Staphylococcus aureus nusB (Transcription antitermination protein NusB)

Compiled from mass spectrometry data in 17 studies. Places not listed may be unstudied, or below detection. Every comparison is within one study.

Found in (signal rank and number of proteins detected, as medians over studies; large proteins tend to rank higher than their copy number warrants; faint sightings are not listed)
• cultured cells | no. 500 of 1500 (16 studies, middle half 460 to 570)

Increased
• A549 cell infection environment vs TSB medium [ciprofloxacin-resistant Staphylococcus aureus (strain NCTC 8325 background)]: 1.5-fold (n=3)
• monensin-resistant mutant 3 vs susceptible parent strain [Staphylococcus aureus USA300 JE2 strains grown in Mueller-Hinton broth]: 1.3-fold (n=2)
• monensin-resistant mutant 4 vs susceptible parent strain [Staphylococcus aureus USA300 JE2 strains grown in Mueller-Hinton broth]: 1.4-fold (n=2)

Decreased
• 16 h vs 3 h of growth [cells of Staphylococcus aureus USA300 LAC grown in TSB]: 1.7-fold (n=4)
• growth in milk vs growth on BHI [Staphylococcus aureus JE2 (MRSA) cultures grown on agar]: 2.6-fold (n=5)
• growth in milk vs growth on bovine serum [Staphylococcus aureus JE2 (MRSA) cultures grown on agar]: 1.5-fold (n=5)